## POR – NADPH--cytochrome P450 reductase, Chlorocebus sabaeus [A0A0D9RZX8]

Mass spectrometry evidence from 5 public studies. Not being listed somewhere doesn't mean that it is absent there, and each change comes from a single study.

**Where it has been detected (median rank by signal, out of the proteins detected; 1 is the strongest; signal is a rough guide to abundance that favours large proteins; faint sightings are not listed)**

• COS-7 cells  no. 760 of 7900 (1 study)
• Vero E6 cells  no. 970 of 5100 (2 studies, 800 to 1100)
• Vero E6 cells (Chlorocebus sabaeus with Severe acute respiratory syndrome coronavirus 2)  no. 910 of 4300 (4 studies, 390 to 1100)